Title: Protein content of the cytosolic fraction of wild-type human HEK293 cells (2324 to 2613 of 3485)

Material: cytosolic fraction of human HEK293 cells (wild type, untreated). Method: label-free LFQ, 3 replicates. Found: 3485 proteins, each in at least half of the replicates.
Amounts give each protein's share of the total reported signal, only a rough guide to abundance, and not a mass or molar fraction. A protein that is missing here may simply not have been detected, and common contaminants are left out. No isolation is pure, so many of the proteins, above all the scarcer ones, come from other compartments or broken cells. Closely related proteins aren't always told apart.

2324. THG1L Probable tRNA(His) guanylyltransferase; 16 ppm, annotated in: cytoplasm and mitochondrion
2325. IRF3 Interferon regulatory factor 3; 16 ppm, annotated in: cytoplasm and nucleus
2326. TRIR Telomerase RNA component interacting RNase; 16 ppm
2327. POLD3 DNA polymerase delta subunit 3; 16 ppm, annotated in: cytoplasm and nucleus
2328. SART1 U4/U6.U5 tri-snRNP-associated protein 1; 16 ppm, annotated in: nucleus
2329. VCPIP1 Deubiquitinating protein VCPIP1; 16 ppm, annotated in: nucleus and cytoplasm
2330. ARMC8 Armadillo repeat-containing protein 8; 16 ppm, annotated in: nucleus and cytoplasm
2331. RING1 E3 ubiquitin-protein ligase RING1; 16 ppm, annotated in: nucleus
2332. DENND4C DENN domain-containing protein 4C; 16 ppm, annotated in: cytoplasmic vesicle membrane and cell membrane
2333. IQCB1 IQ calmodulin-binding motif-containing protein 1; 16 ppm, annotated in: cytoplasm and cytoskeleton
2334. LAMC1 Laminin subunit gamma-1; 16 ppm, annotated in: secreted and extracellular space
2335. INTS9 Integrator complex subunit 9; 16 ppm, annotated in: nucleus and cytoplasm
2336. PATL1 Protein PAT1 homolog 1; 16 ppm, annotated in: cytoplasm and p-body
2337. ABRAXAS2 BRISC complex subunit Abraxas 2; 16 ppm, annotated in: cytoplasm and nucleus
2338. LPP Lipoma-preferred partner; 16 ppm, annotated in: nucleus and cytoplasm
2339. USP22 Ubiquitin carboxyl-terminal hydrolase 22; 16 ppm, annotated in: nucleus and cytoplasm
2340. EYA3 Protein phosphatase EYA3; 16 ppm, annotated in: cytoplasm and nucleus
2341. SBF1 Myotubularin-related protein 5; 16 ppm, annotated in: cytoplasm and perinuclear region
2342. ASMTL Probable bifunctional dTTP/UTP pyrophosphatase/methyltransferase protein; 16 ppm
2343. ANKRD54 Ankyrin repeat domain-containing protein 54; 16 ppm, annotated in: nucleus and cytoplasm
2344. MVK Mevalonate kinase; 16 ppm, annotated in: cytoplasm and peroxisome
2345. MALT1 Mucosa-associated lymphoid tissue lymphoma translocation protein 1; 16 ppm, annotated in: cytoplasm and perinuclear region
2346. CTU2 Cytoplasmic tRNA 2-thiolation protein 2; 16 ppm, annotated in: cytoplasm
2347. IKBKB Inhibitor of nuclear factor kappa-B kinase subunit beta; 16 ppm, annotated in: cytoplasm and nucleus
2348. RBM26 RNA-binding protein 26; 16 ppm
2349. ASCC1 Activating signal cointegrator 1 complex subunit 1; 16 ppm, annotated in: nucleus
2350. CAMKK1 Calcium/calmodulin-dependent protein kinase kinase 1; 16 ppm, annotated in: cytoplasm and nucleus
2351. OSBPL11 Oxysterol-binding protein-related protein 11; 16 ppm, annotated in: late endosome membrane and Golgi
2352. MED29 Mediator of RNA polymerase II transcription subunit 29; 16 ppm, annotated in: nucleus
2353. KATNA1 Katanin p60 ATPase-containing subunit A1; 16 ppm, annotated in: cytoplasm and midbody
2354. DCAF16 DDB1- and CUL4-associated factor 16; 16 ppm, annotated in: nucleus
2355. ANKHD1 Ankyrin repeat and KH domain-containing protein 1; 16 ppm, annotated in: cytoplasm
2356. CALCOCO2 Calcium-binding and coiled-coil domain-containing protein 2; 16 ppm, annotated in: cytoplasm and perinuclear region
2357. PSPC1 Paraspeckle component 1; 16 ppm, annotated in: nucleus and nucleolus
2358. SEC23A Protein transport protein Sec23A; 16 ppm, annotated in: cytoplasmic vesicle and copii-coated vesicle membrane
2359. RAB9A Ras-related protein Rab-9A; 16 ppm, annotated in: cell membrane and endoplasmic reticulum
2360. CDKN2C Cyclin-dependent kinase 4 inhibitor C; 16 ppm
2361. PCNT Pericentrin; 16 ppm, annotated in: cytoplasm and cytoskeleton
2362. MMTAG2 Multiple myeloma tumor-associated protein 2; 16 ppm
2363. RBP1 Retinol-binding protein 1; 16 ppm, annotated in: cytoplasm and lipid droplet
2364. ATXN3 Ataxin-3; 16 ppm, annotated in: nucleus and lysosome
2365. ZC3H7A Zinc finger CCCH domain-containing protein 7A; 15 ppm, annotated in: nucleus
2366. SMAP1 Stromal membrane-associated protein 1; 15 ppm, annotated in: cell membrane
2367. CPOX Oxygen-dependent coproporphyrinogen-III oxidase, mitochondrial; 15 ppm, annotated in: mitochondrion
2368. LCMT2 tRNA wybutosine-synthesizing protein 4; 15 ppm
2369. HDAC6 Protein deacetylase HDAC6; 15 ppm, annotated in: cytoplasm and cytoskeleton
2370. POLR3G DNA-directed RNA polymerase III subunit RPC7; 15 ppm, annotated in: nucleus and cytoplasm
2371. QDPR Dihydropteridine reductase; 15 ppm
2372. PDS5A Sister chromatid cohesion protein PDS5 homolog A; 15 ppm, annotated in: nucleus
2373. LZTFL1 Leucine zipper transcription factor-like protein 1; 15 ppm, annotated in: cytoplasm
2374. NUDT11 Diphosphoinositol polyphosphate phosphohydrolase 3-beta; 15 ppm, annotated in: cytoplasm
2375. CDC20 Cell division cycle protein 20 homolog; 15 ppm, annotated in: cytoplasm and cytoskeleton
2376. HAUS3 HAUS augmin-like complex subunit 3; 15 ppm, annotated in: cytoplasm and cytoskeleton
2377. EIF1B Eukaryotic translation initiation factor 1b; 15 ppm
2378. KCTD15 BTB/POZ domain-containing protein KCTD15; 15 ppm, annotated in: nucleus
2379. HSD17B10 3-hydroxyacyl-CoA dehydrogenase type-2; 15 ppm, annotated in: mitochondrion
2380. VHL von Hippel-Lindau disease tumor suppressor; 15 ppm, annotated in: cytoplasm and cell membrane
2381. DDX54 ATP-dependent RNA helicase DDX54; 15 ppm, annotated in: nucleus and nucleolus
2382. CWC15 Spliceosome-associated protein CWC15 homolog; 15 ppm, annotated in: nucleus
2383. ARMC1 Armadillo repeat-containing protein 1; 15 ppm, annotated in: cytoplasm and mitochondrion
2384. RAD51 DNA repair protein RAD51 homolog 1; 15 ppm, annotated in: nucleus and cytoplasm
2385. BAX Apoptosis regulator BAX; 15 ppm, annotated in: mitochondrion and cytoplasm
2386. URGCP Up-regulator of cell proliferation; 15 ppm, annotated in: cytoplasm and nucleus
2387. RAB2A Ras-related protein Rab-2A; 15 ppm, annotated in: endoplasmic reticulum and melanosome
2388. SRA1 Steroid receptor RNA activator 1; 15 ppm, annotated in: nucleus and cytoplasm
2389. GSN Gelsolin; 15 ppm, annotated in: cytoplasm and cytoskeleton
2390. VPS53 Vacuolar protein sorting-associated protein 53 homolog; 15 ppm, annotated in: Golgi and endosome membrane
2391. KRI1 Protein KRI1 homolog; 15 ppm
2392. ARPC5L Actin-related protein 2/3 complex subunit 5-like protein; 15 ppm, annotated in: cytoplasm and cytoskeleton
2393. COLGALT1 Procollagen galactosyltransferase 1; 15 ppm, annotated in: endoplasmic reticulum
2394. MSI1 RNA-binding protein Musashi homolog 1; 15 ppm, annotated in: cytoplasm and nucleus
2395. PRC1 Protein regulator of cytokinesis 1; 15 ppm, annotated in: nucleus and cytoplasm
2396. NCS1 Neuronal calcium sensor 1; 15 ppm, annotated in: Golgi and postsynaptic density
2397. CNOT7 CCR4-NOT transcription complex subunit 7; 15 ppm, annotated in: nucleus and cytoplasm
2398. DNM1 Dynamin-1; 15 ppm, annotated in: cell membrane and membrane
2399. MIEN1 Migration and invasion enhancer 1; 15 ppm, annotated in: cytoplasm and cytosol
2400. DDB2 DNA damage-binding protein 2; 15 ppm, annotated in: nucleus and chromosome
2401. UTP14A U3 small nucleolar RNA-associated protein 14 homolog A; 15 ppm, annotated in: nucleus and nucleolus
2402. KRR1 KRR1 small subunit processome component homolog; 15 ppm, annotated in: nucleus and nucleolus
2403. RAB18 Ras-related protein Rab-18; 15 ppm, annotated in: endoplasmic reticulum and Golgi
2404. USP48 Ubiquitin carboxyl-terminal hydrolase 48; 15 ppm, annotated in: cytoplasm and nucleus
2405. TBL1XR1 F-box-like/WD repeat-containing protein TBL1XR1; 15 ppm, annotated in: nucleus
2406. ABI1 Abl interactor 1; 15 ppm, annotated in: cytoplasm and nucleus
2407. RNF213 E3 ubiquitin-protein ligase RNF213; 15 ppm, annotated in: cytoplasm and cytosol
2408. CRBN Protein cereblon; 15 ppm, annotated in: cytoplasm and nucleus
2409. TMED8 Protein TMED8; 14 ppm
2410. TBK1 Serine/threonine-protein kinase TBK1; 14 ppm, annotated in: cytoplasm
2411. SEPHS2 Selenide, water dikinase 2; 14 ppm
2412. CCNDBP1 Cyclin-D1-binding protein 1; 14 ppm, annotated in: cytoplasm and nucleus
2413. WASF2 Actin-binding protein WASF2; 14 ppm, annotated in: cytoplasm and cytoskeleton
2414. NIP7 60S ribosome subunit biogenesis protein NIP7 homolog; 14 ppm, annotated in: nucleus and nucleolus
2415. LIMD1 LIM domain-containing protein 1; 14 ppm, annotated in: cytoplasm and nucleus
2416. CRNKL1 Crooked neck-like protein 1; 14 ppm, annotated in: nucleus
2417. ELP4 Elongator complex protein 4; 14 ppm, annotated in: cytoplasm and nucleus
2418. RNF40 E3 ubiquitin-protein ligase BRE1B; 14 ppm, annotated in: nucleus
2419. LMNB2 Lamin-B2; 14 ppm, annotated in: nucleus
2420. KCTD9 BTB/POZ domain-containing protein KCTD9; 14 ppm
2421. SETDB1 Histone-lysine N-methyltransferase SETDB1; 14 ppm, annotated in: nucleus and cytoplasm
2422. CTU1 Cytoplasmic tRNA 2-thiolation protein 1; 14 ppm, annotated in: cytoplasm
2423. GNPNAT1 Glucosamine 6-phosphate N-acetyltransferase; 14 ppm, annotated in: Golgi and endosome membrane
2424. METTL14 N(6)-adenosine-methyltransferase non-catalytic subunit METTL14; 14 ppm, annotated in: nucleus
2425. PPAN Suppressor of SWI4 1 homolog; 14 ppm, annotated in: nucleus and nucleolus
2426. EXOC7 Exocyst complex component 7; 14 ppm, annotated in: cytoplasm and cytosol
2427. SPAG5 Sperm-associated antigen 5; 14 ppm, annotated in: cytoplasm and cytoskeleton
2428. NRAS/HRAS GTPase NRas; 14 ppm, annotated in: cell membrane and Golgi
2429. IPO13 Importin-13; 14 ppm, annotated in: cytoplasm and nucleus
2430. MTA1 Metastasis-associated protein MTA1; 14 ppm, annotated in: nucleus and cytoplasm
2431. RRP15 RRP15-like protein; 14 ppm
2432. RABGAP1L Rab GTPase-activating protein 1-like; 14 ppm, annotated in: cytoplasmic vesicle and early endosome
2433. SCYL1 N-terminal kinase-like protein; 14 ppm, annotated in: cytoplasm and cytoskeleton
2434. EXOC6 Exocyst complex component 6; 14 ppm, annotated in: cytoplasm and perinuclear region
2435. GRK2 Beta-adrenergic receptor kinase 1; 14 ppm, annotated in: cytoplasm and cell membrane
2436. POLR1B DNA-directed RNA polymerase I subunit RPA2; 14 ppm, annotated in: nucleus and nucleolus
2437. FRA10AC1 Protein FRA10AC1; 14 ppm, annotated in: nucleus
2438. CHRAC1 Chromatin accessibility complex protein 1; 14 ppm, annotated in: nucleus
2439. SMAD5 Mothers against decapentaplegic homolog 5; 14 ppm, annotated in: cytoplasm and nucleus
2440. DVL3 Segment polarity protein dishevelled homolog DVL-3; 14 ppm, annotated in: cytoplasm
2441. HELLS Lymphoid-specific helicase; 14 ppm, annotated in: nucleus
2442. ERC1 ELKS/Rab6-interacting/CAST family member 1; 14 ppm, annotated in: cytoplasm and cytoskeleton
2443. TRMT10A tRNA methyltransferase 10 homolog A; 14 ppm, annotated in: nucleus and nucleolus
2444. MAPRE3 Microtubule-associated protein RP/EB family member 3; 14 ppm, annotated in: cytoplasm and cytoskeleton
2445. SKA3 Spindle and kinetochore-associated protein 3; 14 ppm, annotated in: cytoplasm and cytoskeleton
2446. DCTN5 Dynactin subunit 5; 14 ppm, annotated in: cytoplasm and cytoskeleton
2447. XAB2 Pre-mRNA-splicing factor SYF1; 14 ppm, annotated in: nucleus
2448. VASP Vasodilator-stimulated phosphoprotein; 14 ppm, annotated in: cytoplasm and cytoskeleton
2449. POLE4 DNA polymerase epsilon subunit 4; 14 ppm, annotated in: nucleus
2450. SNX17 Sorting nexin-17; 14 ppm, annotated in: cytoplasm and early endosome
2451. TRIP12 E3 ubiquitin-protein ligase TRIP12; 14 ppm, annotated in: nucleus and nucleoplasm
2452. CRYZ Quinone oxidoreductase; 14 ppm, annotated in: cytoplasm
2453. FAM120A Constitutive coactivator of PPAR-gamma-like protein 1; 14 ppm, annotated in: cytoplasm and cell membrane
2454. MCRIP1 Mapk-regulated corepressor-interacting protein 1; 14 ppm, annotated in: nucleus and cytoplasm
2455. BUD31 Protein BUD31 homolog; 14 ppm, annotated in: nucleus
2456. COMMD4 COMM domain-containing protein 4; 14 ppm, annotated in: cytoplasm and nucleus
2457. NUP54 Nucleoporin p54; 14 ppm, annotated in: nucleus and nuclear pore complex
2458. MAP3K7 Mitogen-activated protein kinase kinase kinase 7; 13 ppm, annotated in: cytoplasm and cell membrane
2459. FUBP1 Far upstream element-binding protein 1; 13 ppm, annotated in: nucleus
2460. HAUS6 HAUS augmin-like complex subunit 6; 13 ppm, annotated in: cytoplasm and cytoskeleton
2461. ACY1 Aminoacylase-1; 13 ppm, annotated in: cytoplasm
2462. HPCAL1 Hippocalcin-like protein 1; 13 ppm, annotated in: membrane
2463. LGALS1 Galectin-1; 13 ppm, annotated in: secreted and extracellular space
2464. GSTZ1 Maleylacetoacetate isomerase; 13 ppm, annotated in: cytoplasm
2465. PLRG1 Pleiotropic regulator 1; 13 ppm, annotated in: nucleus
2466. GTF2H2C/GTF2H2 General transcription factor IIH subunit 2-like protein; 13 ppm, annotated in: nucleus
2467. LRPPRC Leucine-rich PPR motif-containing protein, mitochondrial; 13 ppm, annotated in: mitochondrion and nucleus
2468. TSC22D4 TSC22 domain family protein 4; 13 ppm, annotated in: nucleus and cytoplasm
2469. DYNC2H1 Cytoplasmic dynein 2 heavy chain 1; 13 ppm, annotated in: cytoplasm and cytoskeleton
2470. PTGR2 Prostaglandin reductase 2; 13 ppm, annotated in: cytoplasm
2471. TSSC4 U5 small nuclear ribonucleoprotein TSSC4; 13 ppm, annotated in: nucleus and cytoplasm
2472. BRAP BRCA1-associated protein; 13 ppm, annotated in: cytoplasm
2473. NOPCHAP1 NOP protein chaperone 1; 13 ppm, annotated in: nucleus
2474. TRA2A Transformer-2 protein homolog alpha; 13 ppm, annotated in: nucleus
2475. TUT7 Terminal uridylyltransferase 7; 13 ppm, annotated in: cytoplasm
2476. MBNL1 Muscleblind-like protein 1; 13 ppm, annotated in: nucleus and cytoplasm
2477. TP53BP1 TP53-binding protein 1; 13 ppm, annotated in: nucleus and chromosome
2478. KDM4A Lysine-specific demethylase 4A; 13 ppm, annotated in: nucleus
2479. TYW3 tRNA wybutosine-synthesizing protein 3 homolog; 13 ppm
2480. HPF1 Histone PARylation factor 1; 13 ppm, annotated in: chromosome and nucleus
2481. HDDC3 Guanosine-3',5'-bis(diphosphate) 3'-pyrophosphohydrolase MESH1; 13 ppm
2482. ENOSF1 Mitochondrial enolase superfamily member 1; 13 ppm, annotated in: mitochondrion
2483. PUS7L Pseudouridylate synthase PUS7L; 13 ppm
2484. PPWD1 Peptidylprolyl isomerase domain and WD repeat-containing protein 1; 13 ppm, annotated in: nucleus
2485. ARHGEF7 Rho guanine nucleotide exchange factor 7; 13 ppm, annotated in: cell junction and focal adhesion
2486. RPTOR Regulatory-associated protein of mTOR; 13 ppm, annotated in: lysosome and cytoplasm
2487. UBXN6 UBX domain-containing protein 6; 13 ppm, annotated in: cytoplasm and cytosol
2488. TTI1 TELO2-interacting protein 1 homolog; 13 ppm, annotated in: cytoplasm
2489. MID1IP1 Mid1-interacting protein 1; 13 ppm, annotated in: nucleus and cytoplasm
2490. EIF2AK4 eIF-2-alpha kinase GCN2; 13 ppm, annotated in: cytoplasm
2491. WDR11 WD repeat-containing protein 11; 13 ppm, annotated in: cytoplasm and cytoskeleton
2492. ASF1A Histone chaperone ASF1A; 13 ppm, annotated in: nucleus and chromosome
2493. SH3GL2 Endophilin-A1; 13 ppm, annotated in: cytoplasm and membrane
2494. ZBTB8OS Protein archease; 13 ppm
2495. PHKB Phosphorylase b kinase regulatory subunit beta; 13 ppm, annotated in: cell membrane
2496. PALLD Palladin; 13 ppm, annotated in: cytoplasm and cytoskeleton
2497. ZNF428 Zinc finger protein 428; 13 ppm
2498. LONRF2 LON peptidase N-terminal domain and RING finger protein 2; 13 ppm
2499. RILPL1 RILP-like protein 1; 13 ppm, annotated in: cytoplasm and cytosol
2500. ITCH E3 ubiquitin-protein ligase Itchy homolog; 13 ppm, annotated in: cell membrane and cytoplasm
2501. TMA7 Translation machinery-associated protein 7; 13 ppm
2502. TNKS1BP1 182 kDa tankyrase-1-binding protein; 13 ppm, annotated in: nucleus and cytoplasm
2503. TCEAL1 Transcription elongation factor A protein-like 1; 13 ppm, annotated in: nucleus
2504. KLC4 Kinesin light chain 4; 13 ppm, annotated in: cytoplasm and cytoskeleton
2505. DGKH Diacylglycerol kinase eta; 13 ppm, annotated in: cytoplasm and cell membrane
2506. SMNDC1 Survival of motor neuron-related-splicing factor 30; 13 ppm, annotated in: nucleus and cajal body
2507. NR2C2AP Nuclear receptor 2C2-associated protein; 13 ppm, annotated in: nucleus
2508. ARFGEF3 Brefeldin A-inhibited guanine nucleotide-exchange protein 3; 13 ppm, annotated in: cytoplasm and cytoplasmic vesicle
2509. PASK PAS domain-containing serine/threonine-protein kinase; 13 ppm, annotated in: cytoplasm and nucleus
2510. C9orf78 Splicing factor C9orf78; 13 ppm, annotated in: nucleus and chromosome
2511. EPB41L2 Band 4.1-like protein 2; 13 ppm, annotated in: cytoplasm and cytoskeleton
2512. FOCAD Focadhesin; 13 ppm, annotated in: cell junction and focal adhesion
2513. AP1G2 AP-1 complex subunit gamma-like 2; 13 ppm, annotated in: Golgi and cytoplasmic vesicle membrane
2514. ATE1 Arginyl-tRNA--protein transferase 1; 13 ppm, annotated in: nucleus and cytoplasm
2515. GRSF1 G-rich sequence factor 1; 13 ppm, annotated in: mitochondrion and cytoplasm
2516. AP2M1 AP-2 complex subunit mu; 13 ppm, annotated in: cell membrane and membrane
2517. ETNK1 Ethanolamine kinase 1; 13 ppm, annotated in: cytoplasm
2518. PYCR3 Pyrroline-5-carboxylate reductase 3; 12 ppm, annotated in: cytoplasm
2519. NAPRT Nicotinate phosphoribosyltransferase; 12 ppm, annotated in: cytoplasm and cytosol
2520. MTMR1 Phosphatidylinositol-3-phosphate phosphatase MTMR1; 12 ppm, annotated in: cell membrane and cytoplasm
2521. UBAC1 Ubiquitin-associated domain-containing protein 1; 12 ppm, annotated in: cytoplasm
2522. ARL2BP ADP-ribosylation factor-like protein 2-binding protein; 12 ppm, annotated in: cytoplasm and mitochondrion
2523. ANKS1A Ankyrin repeat and SAM domain-containing protein 1A; 12 ppm, annotated in: cytoplasm and cell projection
2524. EGLN1 Egl nine homolog 1; 12 ppm, annotated in: cytoplasm and nucleus
2525. OXR1 Oxidation resistance protein 1; 12 ppm, annotated in: mitochondrion
2526. RGS10 Regulator of G-protein signaling 10; 12 ppm, annotated in: cytoplasm and cytosol
2527. UPF3B Regulator of nonsense transcripts 3B; 12 ppm, annotated in: nucleus and cytoplasm
2528. MINPP1 Multiple inositol polyphosphate phosphatase 1; 12 ppm, annotated in: endoplasmic reticulum and secreted
2529. STXBP4 Syntaxin-binding protein 4; 12 ppm, annotated in: cytoplasm
2530. RPAP2 Putative RNA polymerase II subunit B1 CTD phosphatase RPAP2; 12 ppm, annotated in: cytoplasm and nucleus
2531. ARFGAP3 ADP-ribosylation factor GTPase-activating protein 3; 12 ppm, annotated in: cytoplasm and Golgi
2532. PPP6R2 Serine/threonine-protein phosphatase 6 regulatory subunit 2; 12 ppm, annotated in: cytoplasm
2533. ABR Active breakpoint cluster region-related protein; 12 ppm, annotated in: cell projection and dendritic spine
2534. MZT2A Mitotic-spindle organizing protein 2A; 12 ppm, annotated in: cytoplasm and cytoskeleton
2535. MTMR2 Phosphatidylinositol-3,5-bisphosphate 3-phosphatase MTMR2; 12 ppm, annotated in: cytoplasm and early endosome membrane
2536. BSDC1 BSD domain-containing protein 1; 12 ppm
2537. NFKB2 Nuclear factor NF-kappa-B p100 subunit; 12 ppm, annotated in: nucleus and cytoplasm
2538. TRAPPC13 Trafficking protein particle complex subunit 13; 12 ppm
2539. CDK12 Cyclin-dependent kinase 12; 12 ppm, annotated in: nucleus
2540. HMCES Abasic site processing protein HMCES; 12 ppm, annotated in: chromosome
2541. FAM91A1 Protein FAM91A1; 12 ppm, annotated in: Golgi and cytoplasmic vesicle
2542. LGALS3BP Galectin-3-binding protein; 12 ppm, annotated in: secreted and extracellular space
2543. UNG Uracil-DNA glycosylase; 12 ppm, annotated in: mitochondrion and nucleus
2544. ETFA Electron transfer flavoprotein subunit alpha, mitochondrial; 12 ppm, annotated in: mitochondrion
2545. UTP4 U3 small nucleolar RNA-associated protein 4 homolog; 12 ppm, annotated in: nucleus and nucleolus
2546. GABPA GA-binding protein alpha chain; 12 ppm, annotated in: nucleus
2547. SPDL1 Protein Spindly; 12 ppm, annotated in: cytoplasm and cytoskeleton
2548. RCCD1 RCC1 domain-containing protein 1; 12 ppm, annotated in: chromosome
2549. MAP3K20 Mitogen-activated protein kinase kinase kinase 20; 12 ppm, annotated in: cytoplasm and nucleus
2550. NOC3L Nucleolar complex protein 3 homolog; 12 ppm, annotated in: nucleus and nucleolus
2551. COMMD2 COMM domain-containing protein 2; 12 ppm, annotated in: cytoplasm
2552. TSEN54 tRNA-splicing endonuclease subunit Sen54; 12 ppm, annotated in: nucleus and nucleolus
2553. CLSPN Claspin; 12 ppm, annotated in: nucleus
2554. EIF1AD Probable RNA-binding protein EIF1AD; 12 ppm, annotated in: nucleus
2555. NISCH Nischarin; 12 ppm, annotated in: cell membrane and cytoplasm
2556. PURA Transcriptional activator protein Pur-alpha; 12 ppm, annotated in: nucleus
2557. DYNC1LI2 Cytoplasmic dynein 1 light intermediate chain 2; 12 ppm, annotated in: cytoplasm and cytoskeleton
2558. SLC25A5/SLC25A4 ADP/ATP translocase 2; 12 ppm, annotated in: mitochondrion and membrane
2559. CEP76 Centrosomal protein of 76 kDa; 12 ppm, annotated in: cytoplasm and cytoskeleton
2560. PRCC Proline-rich protein PRCC; 12 ppm, annotated in: nucleus
2561. SMYD2 N-lysine methyltransferase SMYD2; 12 ppm, annotated in: cytoplasm and cytosol
2562. NFATC2IP NFATC2-interacting protein; 12 ppm, annotated in: nucleus and cytoplasm
2563. HIF1AN Hypoxia-inducible factor 1-alpha inhibitor; 12 ppm, annotated in: nucleus and cytoplasm
2564. HEMK2 Methyltransferase HEMK2; 12 ppm, annotated in: nucleus
2565. FIBP Acidic fibroblast growth factor intracellular-binding protein; 12 ppm, annotated in: nucleus and endomembrane system
2566. SLX9 Ribosome biogenesis protein SLX9 homolog; 12 ppm, annotated in: nucleus and nucleolus
2567. ARFGAP2 ADP-ribosylation factor GTPase-activating protein 2; 12 ppm, annotated in: cytoplasm and Golgi
2568. DDA1 DET1- and DDB1-associated protein 1; 12 ppm
2569. DIAPH3 Protein diaphanous homolog 3; 12 ppm, annotated in: cytoplasm and nucleus
2570. CCDC50 Coiled-coil domain-containing protein 50; 12 ppm, annotated in: cytoplasm
2571. ADAT3 Probable inactive tRNA-specific adenosine deaminase-like protein 3; 12 ppm
2572. TTL Tubulin--tyrosine ligase; 12 ppm
2573. ESPL1 Separin; 12 ppm, annotated in: cytoplasm and nucleus
2574. UBAP2 Ubiquitin-associated protein 2; 12 ppm, annotated in: nucleus and chromosome
2575. NRDE2 Nuclear exosome regulator NRDE2; 12 ppm, annotated in: nucleus and nucleolus
2576. CHMP1A Charged multivesicular body protein 1a; 12 ppm, annotated in: cytoplasm and endosome membrane
2577. GABARAP/GABARAPL1 Gamma-aminobutyric acid receptor-associated protein; 12 ppm, annotated in: cytoplasmic vesicle and autophagosome membrane
2578. PRKD2 Serine/threonine-protein kinase D2; 12 ppm, annotated in: cytoplasm and cell membrane
2579. BLOC1S3 Biogenesis of lysosome-related organelles complex 1 subunit 3; 12 ppm, annotated in: cytoplasm
2580. NIFK MKI67 FHA domain-interacting nucleolar phosphoprotein; 11 ppm, annotated in: nucleus and nucleolus
2581. KIF13B Kinesin-like protein KIF13B; 11 ppm, annotated in: cytoplasm and cytoskeleton
2582. CNOT11 CCR4-NOT transcription complex subunit 11; 11 ppm, annotated in: cytoplasm and nucleus
2583. WASL Actin nucleation-promoting factor WASL; 11 ppm, annotated in: cytoplasm and cytoskeleton
2584. SDF4 45 kDa calcium-binding protein; 11 ppm, annotated in: Golgi and cytoplasm
2585. CCDC91 Coiled-coil domain-containing protein 91; 11 ppm, annotated in: membrane and Golgi
2586. EDRF1 Erythroid differentiation-related factor 1; 11 ppm, annotated in: nucleus
2587. GNL3L Guanine nucleotide-binding protein-like 3-like protein; 11 ppm, annotated in: nucleus and nucleolus
2588. MDP1 Magnesium-dependent phosphatase 1; 11 ppm
2589. THTPA Thiamine-triphosphatase; 11 ppm, annotated in: cytoplasm
2590. GSTA4 Glutathione S-transferase A4; 11 ppm, annotated in: cytoplasm
2591. SAFB Scaffold attachment factor B1; 11 ppm, annotated in: nucleus
2592. KIF2C Kinesin-like protein KIF2C; 11 ppm, annotated in: cytoplasm and cytoskeleton
2593. SREK1 Splicing regulatory glutamine/lysine-rich protein 1; 11 ppm, annotated in: nucleus
2594. GEMIN6 Gem-associated protein 6; 11 ppm, annotated in: nucleus and nucleoplasm
2595. GALK2 N-acetylgalactosamine kinase; 11 ppm
2596. HSPB1 Heat shock protein beta-1; 11 ppm, annotated in: cytoplasm and nucleus
2597. NEDD4 E3 ubiquitin-protein ligase NEDD4; 11 ppm, annotated in: cytoplasm and nucleus
2598. ECT2 Protein ECT2; 11 ppm, annotated in: nucleus and cytoplasm
2599. TSEN2 tRNA-splicing endonuclease subunit Sen2; 11 ppm, annotated in: nucleus and nucleolus
2600. ATXN2 Ataxin-2; 11 ppm, annotated in: cytoplasm
2601. CDK7 Cyclin-dependent kinase 7; 11 ppm, annotated in: nucleus and cytoplasm
2602. NOP16 Nucleolar protein 16; 11 ppm, annotated in: nucleus and nucleolus
2603. SSNA1 Microtubule nucleation factor SSNA1; 11 ppm, annotated in: nucleus and cytoplasm
2604. WDCP WD repeat and coiled-coil-containing protein; 11 ppm
2605. DCAF11 DDB1- and CUL4-associated factor 11; 11 ppm
2606. NOL7 U3 small nucleolar RNA-associated protein NOL7; 11 ppm, annotated in: nucleus and nucleolus
2607. EXOC5 Exocyst complex component 5; 11 ppm, annotated in: cytoplasm and midbody
2608. TMSB15B/TMSB15A Thymosin beta-15B; 11 ppm, found in 2 of 3, annotated in: cytoplasm and cytoskeleton
2609. METTL5 rRNA N(6)-adenosine-methyltransferase METTL5; 11 ppm, annotated in: nucleus and presynapse
2610. CEP41 Centrosomal protein of 41 kDa; 11 ppm, annotated in: cytoplasm and cytoskeleton
2611. UCK1 Uridine-cytidine kinase 1; 11 ppm
2612. POLE2 DNA polymerase epsilon subunit 2; 11 ppm, annotated in: nucleus
2613. MLLT1 Protein ENL; 11 ppm, annotated in: nucleus